Title: GLYMA_18G091500 (NAD-dependent epimerase/dehydratase domain-containing protein) in Glycine max

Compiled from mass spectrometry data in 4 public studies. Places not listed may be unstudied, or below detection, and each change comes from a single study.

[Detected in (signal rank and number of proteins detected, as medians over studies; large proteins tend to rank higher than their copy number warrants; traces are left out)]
• root [no. 300 of 5500 (1 study)]
• leaf [no. 790 of 4500 (2 studies, 740 to 830)]
• radicle [no. 740 of 3100 (1 study)]

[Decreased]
• radicles of germinating soybean seeds | 50 mM CaCl2 vs water | 1.8x (n=3)